Protein content of human colon mucosa from non-IBD surgical resections (1 to 201 of 4225)

Mucosa was dissected from the underlying submucosa and wall of full-thickness colon resections taken at surgery from people without inflammatory bowel disease, operated on for cancer or diverticular disease. These samples are the reference tissue for comparisons with Crohn's disease. Proteins were extracted from the frozen tissue and measured by label-free shotgun proteomics.

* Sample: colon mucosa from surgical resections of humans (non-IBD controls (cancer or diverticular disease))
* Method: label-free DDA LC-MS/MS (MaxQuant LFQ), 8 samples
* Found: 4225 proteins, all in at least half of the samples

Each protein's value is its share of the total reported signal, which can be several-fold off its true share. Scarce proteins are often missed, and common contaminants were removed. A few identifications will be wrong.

| Rank | Gene | Protein | Abundance (ppm) |
| --- | --- | --- | --- |
| 1 | ALB | Albumin | 120000 |
| 2 | ACTG1 | Actin, cytoplasmic 2 | 42000 |
| 3 | HBB | Hemoglobin subunit beta | 29000 |
| 4 | HBA1 | Hemoglobin subunit alpha | 23000 |
| 5 | ENSP00000221347 |  | 14000 |
| 6 | KRT8 | Keratin, type II cytoskeletal 8 | 11000 |
| 7 | FLNA | Filamin-A | 11000 |
| 8 | H2BC15/H2BC4/H2BC5/… | Histone H2B type 1-N | 9500 |
| 9 | H4C1 | Histone H4 | 9000 |
| 10 | VIM | Vimentin | 8000 |
| 11 | AHNAK | Neuroblast differentiation-associated protein AHNAK | 7400 |
| 12 | ACTA2 | Actin, aortic smooth muscle | 6900 |
| 13 | EEF1A1 | Elongation factor 1-alpha 1 | 6700 |
| 14 | IGHA1 | Immunoglobulin heavy constant alpha 1 | 6700 |
| 15 | H1-4 | Histone H1.4 | 6200 |
| 16 | TF | Serotransferrin | 6100 |
| 17 | H2AC12/H2AC14/H2AJ/… | Histone H2A type 1-H | 5900 |
| 18 | H3-3A | Histone H3.3 | 5900 |
| 19 | LMNA | Prelamin-A/C | 5800 |
| 20 | IGHG1 | Immunoglobulin heavy constant gamma 1 | 5600 |
| 21 | ENSP00000415183 |  | 5600 |
| 22 | HSP90B1 | Endoplasmin | 5200 |
| 23 | SPTAN1 | Spectrin alpha chain, non-erythrocytic 1 | 4700 |
| 24 | FLNB | Filamin-B | 4600 |
| 25 | KRT20 | Keratin, type I cytoskeletal 20 | 4500 |
| 26 | SERPINA1 | Alpha-1-antitrypsin | 4100 |
| 27 | KRT19 | Keratin, type I cytoskeletal 19 | 4000 |
| 28 | MYH11 | Myosin-11 | 4000 |
| 29 | PDIA3 | Protein disulfide-isomerase A3 | 4000 |
| 30 | AGR2 | Anterior gradient protein 2 homolog | 3900 |
| 31 | HSP90AB1 | Heat shock protein HSP 90-beta | 3800 |
| 32 | TAGLN | Transgelin | 3800 |
| 33 | S100A6 | Protein S100-A6 | 3800 |
| 34 | COL6A3 | Collagen alpha-3(VI) chain | 3800 |
| 35 | TPI1 | Triosephosphate isomerase | 3800 |
| 36 | LGALS4 | Galectin-4 | 3700 |
| 37 | CLCA1 | Calcium-activated chloride channel regulator 1 | 3700 |
| 38 | ATP5F1B | ATP synthase F(1) complex subunit beta, mitochondrial | 3700 |
| 39 | APOA1 | Apolipoprotein A-I | 3600 |
| 40 | CA2 | Carbonic anhydrase 2 | 3600 |
| 41 | HP | Haptoglobin | 3500 |
| 42 | CALR | Calreticulin | 3500 |
| 43 | HSPA5 | Endoplasmic reticulum chaperone BiP | 3500 |
| 44 | ACTN4 | Alpha-actinin-4 | 3400 |
| 45 | ANXA2 | Annexin A2 | 3400 |
| 46 | FABP1 | Fatty acid-binding protein, liver | 3300 |
| 47 | CFL1 | Cofilin-1 | 3300 |
| 48 | HSPA8 | Heat shock cognate 71 kDa protein | 3300 |
| 49 | C3 | Complement C3 | 3300 |
| 50 | SPTBN1 | Spectrin beta chain, non-erythrocytic 1 | 3000 |
| 51 | ATP5F1A | ATP synthase F(1) complex subunit alpha, mitochondrial | 2900 |
| 52 | VCL | Vinculin | 2900 |
| 53 | KRT18 | Keratin, type I cytoskeletal 18 | 2900 |
| 54 | PLEC | Plectin | 2900 |
| 55 | P4HB | Protein disulfide-isomerase | 2900 |
| 56 | IGLC3/IGLC2 | Immunoglobulin lambda constant 3 | 2800 |
| 57 | PRDX1 | Peroxiredoxin-1 | 2800 |
| 58 | ENSP00000350667 |  | 2700 |
| 59 | CLTC | Clathrin heavy chain 1 | 2700 |
| 60 | EEF2 | Elongation factor 2 | 2600 |
| 61 | ENSP00000374777 |  | 2600 |
| 62 | ENSP00000286091 |  | 2600 |
| 63 | HSPD1 | 60 kDa heat shock protein, mitochondrial | 2600 |
| 64 | ALDOA | Fructose-bisphosphate aldolase A | 2500 |
| 65 | TLN1 | Talin-1 | 2500 |
| 66 | CA1 | Carbonic anhydrase 1 | 2500 |
| 67 | PKM | Pyruvate kinase PKM | 2400 |
| 68 | ATP1A1 | Sodium/potassium-transporting ATPase subunit alpha-1 | 2300 |
| 69 | A2M | Alpha-2-macroglobulin | 2300 |
| 70 | PRDX2 | Peroxiredoxin-2 | 2300 |
| 71 | HSPA1A/HSPA1B | Heat shock 70 kDa protein 1A | 2200 |
| 72 | HMGCS2 | Hydroxymethylglutaryl-CoA synthase, mitochondrial | 2100 |
| 73 | MYH9 | Myosin-9 | 2100 |
| 74 | GSN | Gelsolin | 2100 |
| 75 | ANXA5 | Annexin A5 | 2000 |
| 76 | COL14A1 | Collagen alpha-1(XIV) chain | 2000 |
| 77 | RRBP1 | Ribosome-binding protein 1 | 2000 |
| 78 | MVP | Major vault protein | 2000 |
| 79 | MDH2 | Malate dehydrogenase, mitochondrial | 2000 |
| 80 | MSH2 | DNA mismatch repair protein Msh2 | 2000 |
| 81 | TUBA1A/TUBA3C/TUBA3D/… | Tubulin alpha-1A chain | 1900 |
| 82 | LUM | Lumican | 1900 |
| 83 | ANXA6 | Annexin A6 | 1800 |
| 84 | FGG | Fibrinogen gamma chain | 1800 |
| 85 | CDH17 | Cadherin-17 | 1800 |
| 86 | PGK1 | Phosphoglycerate kinase 1 | 1800 |
| 87 | TXNDC5 | Thioredoxin domain-containing protein 5 | 1700 |
| 88 | LGALS3 | Galectin-3 | 1700 |
| 89 | TDRD7 | Tudor domain-containing protein 7 | 1700 |
| 90 | ADH1B | All-trans-retinol dehydrogenase [NAD(+)] ADH1B | 1700 |
| 91 | IQGAP1 | Ras GTPase-activating-like protein IQGAP1 | 1700 |
| 92 | TUBB4B | Tubulin beta-4B chain | 1600 |
| 93 | YWHAE | 14-3-3 protein epsilon | 1600 |
| 94 | UGT2B17 | UDP-glucuronosyltransferase 2B17 | 1600 |
| 95 | PPIA | Peptidyl-prolyl cis-trans isomerase A | 1600 |
| 96 | TUFM | Elongation factor Tu, mitochondrial | 1600 |
| 97 | FGB | Fibrinogen beta chain | 1500 |
| 98 | H1-5 | Histone H1.5 | 1500 |
| 99 | MSN | Moesin | 1500 |
| 100 | PRDX5 | Peroxiredoxin-5, mitochondrial | 1500 |
| 101 | TXN | Thioredoxin | 1500 |
| 102 | DYNC1H1 | Cytoplasmic dynein 1 heavy chain 1 | 1500 |
| 103 | NME2 | Nucleoside diphosphate kinase B | 1400 |
| 104 | CAP1 | Adenylyl cyclase-associated protein 1 | 1400 |
| 105 | TKT | Transketolase | 1400 |
| 106 | COL6A1 | Collagen alpha-1(VI) chain | 1400 |
| 107 | NCL | Nucleolin | 1400 |
| 108 | PEBP1 | Phosphatidylethanolamine-binding protein 1 | 1400 |
| 109 | LDHA | L-lactate dehydrogenase A chain | 1400 |
| 110 | ALDH2 | Aldehyde dehydrogenase, mitochondrial | 1400 |
| 111 | ALDH1A1 | Aldehyde dehydrogenase 1A1 | 1300 |
| 112 | PFN1 | Profilin-1 | 1300 |
| 113 | HSPA9 | Stress-70 protein, mitochondrial | 1300 |
| 114 | FBN1 | Fibrillin-1 | 1300 |
| 115 | LRPPRC | Leucine-rich PPR motif-containing protein, mitochondrial | 1300 |
| 116 | UBA1 | Ubiquitin-like modifier-activating enzyme 1 | 1300 |
| 117 | GANAB | Neutral alpha-glucosidase AB | 1300 |
| 118 | LMNB1 | Lamin-B1 | 1200 |
| 119 | FABP5 | Fatty acid-binding protein 5 | 1200 |
| 120 | YWHAZ | 14-3-3 protein zeta/delta | 1200 |
| 121 | HNRNPA2B1 | Heterogeneous nuclear ribonucleoproteins A2/B1 | 1200 |
| 122 | HADHA | Trifunctional enzyme subunit alpha, mitochondrial | 1200 |
| 123 | COX4I1 | Cytochrome c oxidase subunit 4 isoform 1, mitochondrial | 1200 |
| 124 | CALD1 | Caldesmon | 1200 |
| 125 | IDH1 | Isocitrate dehydrogenase [NADP] cytoplasmic | 1200 |
| 126 | TPM3 | Tropomyosin alpha-3 chain | 1200 |
| 127 | TPM2 | Tropomyosin beta chain | 1200 |
| 128 | ANXA1 | Annexin A1 | 1200 |
| 129 | WDR1 | WD repeat-containing protein 1 | 1200 |
| 130 | AOC3 | Amine oxidase [copper-containing] 3 | 1200 |
| 131 | ACO2 | Aconitate hydratase, mitochondrial | 1200 |
| 132 | PIGR | Polymeric immunoglobulin receptor | 1200 |
| 133 | SFN | 14-3-3 protein sigma | 1200 |
| 134 | CANX | Calnexin | 1200 |
| 135 | PSME1 | Proteasome activator complex subunit 1 | 1100 |
| 136 | HNRNPK | Heterogeneous nuclear ribonucleoprotein K | 1100 |
| 137 | HSP90AA1 | Heat shock protein HSP 90-alpha | 1100 |
| 138 | PPIB | Peptidyl-prolyl cis-trans isomerase B | 1100 |
| 139 | TPSAB1 | Tryptase alpha/beta-1 | 1100 |
| 140 | SQOR | Sulfide:quinone oxidoreductase, mitochondrial | 1100 |
| 141 | GAPDH | Glyceraldehyde-3-phosphate dehydrogenase | 1100 |
| 142 | DCN | Decorin | 1100 |
| 143 | CTNNA1 | Catenin alpha-1 | 1100 |
| 144 | ENO1 | Alpha-enolase | 1000 |
| 145 | GPI | Glucose-6-phosphate isomerase | 1000 |
| 146 | LDHB | L-lactate dehydrogenase B chain | 990 |
| 147 | CTSD | Cathepsin D | 990 |
| 148 | CKB | Creatine kinase B-type | 990 |
| 149 | VCP | Transitional endoplasmic reticulum ATPase | 980 |
| 150 | RPS3 | Small ribosomal subunit protein uS3 | 970 |
| 151 | GDI2 | Rab GDP dissociation inhibitor beta | 970 |
| 152 | UGDH | UDP-glucose 6-dehydrogenase | 960 |
| 153 | HSPE1 | 10 kDa heat shock protein, mitochondrial | 960 |
| 154 | LCP1 | Plastin-2 | 960 |
| 155 | HPX | Hemopexin | 950 |
| 156 | PRDX6 | Peroxiredoxin-6 | 950 |
| 157 | HNRNPA1/HNRNPA1L2 | Heterogeneous nuclear ribonucleoprotein A1 | 930 |
| 158 | GFPT1 | Glutamine--fructose-6-phosphate aminotransferase [isomerizing] 1 | 930 |
| 159 | SLC25A5 | ADP/ATP translocase 2 | 930 |
| 160 | IGHM | Immunoglobulin heavy constant mu | 920 |
| 161 | COL6A2 | Collagen alpha-2(VI) chain | 910 |
| 162 | EIF4A1 | Eukaryotic initiation factor 4A-I | 900 |
| 163 | UQCRC1 | Cytochrome b-c1 complex subunit 1, mitochondrial | 900 |
| 164 | SRI | Sorcin | 890 |
| 165 | SELENBP1 | Methanethiol oxidase | 890 |
| 166 | CLIC1 | Chloride intracellular channel protein 1 | 880 |
| 167 | ACADVL | Very long-chain specific acyl-CoA dehydrogenase, mitochondrial | 880 |
| 168 | RPN1 | Dolichyl-diphosphooligosaccharide--protein glycosyltransferase subunit 1 | 880 |
| 169 | CES2 | Cocaine esterase | 860 |
| 170 | PARK7 | Parkinson disease protein 7 | 860 |
| 171 | CKAP4 | Cytoskeleton-associated protein 4 | 860 |
| 172 | SLC25A4 | ADP/ATP translocase 1 | 860 |
| 173 | PDCD6IP | Programmed cell death 6-interacting protein | 860 |
| 174 | HMGB1 | High mobility group protein B1 | 860 |
| 175 | RPL6 | Large ribosomal subunit protein eL6 | 850 |
| 176 | RPS4X | Small ribosomal subunit protein eS4, X isoform | 850 |
| 177 | IDH2 | Isocitrate dehydrogenase [NADP], mitochondrial | 840 |
| 178 | ANXA4 | Annexin A4 | 840 |
| 179 | HYOU1 | Hypoxia up-regulated protein 1 | 840 |
| 180 | ENSP00000369654 |  | 820 |
| 181 | IGHG2 | Immunoglobulin heavy constant gamma 2 | 820 |
| 182 | ENSP00000357624 |  | 810 |
| 183 | H2BC11/H2BC4/H2BC21 | Histone H2B type 1-J | 810 |
| 184 | TST | Thiosulfate sulfurtransferase | 800 |
| 185 | RPLP2 | Large ribosomal subunit protein P2 | 790 |
| 186 | TALDO1 | Transaldolase | 780 |
| 187 | ITGB1 | Integrin beta-1 | 780 |
| 188 | VIL1 | Villin-1 | 780 |
| 189 | DES | Desmin | 770 |
| 190 | HSPB1 | Heat shock protein beta-1 | 770 |
| 191 | UGP2 | UTP--glucose-1-phosphate uridylyltransferase | 770 |
| 192 | F13A1 | Coagulation factor XIII A chain | 760 |
| 193 | PDIA6 | Protein disulfide-isomerase A6 | 760 |
| 194 | MAOA | Amine oxidase [flavin-containing] A | 750 |
| 195 | FASN | Fatty acid synthase | 750 |
| 196 | ACTN1 | Alpha-actinin-1 | 750 |
| 197 | PCBP1 | Poly(rC)-binding protein 1 | 740 |
| 198 | CAT | Catalase | 740 |
| 199 | C4B | Complement C4-B | 740 |
| 200 | MYH14 | Myosin-14 | 730 |
| 201 | EIF5A/EIF5AL1 | Eukaryotic translation initiation factor 5A-1 | 730 |

Blood proteins such as albumin, hemoglobin, serotransferrin and haptoglobin rank high, which reflects blood retained in the resected tissue. Colonic epithelial markers are prominent, including keratins 8, 19 and 20, galectin-4, AGR2, CLCA1 and liver-type fatty acid-binding protein. Smooth muscle actin, myosin-11 and transgelin point to the muscularis mucosae or some carry-over from the deeper wall.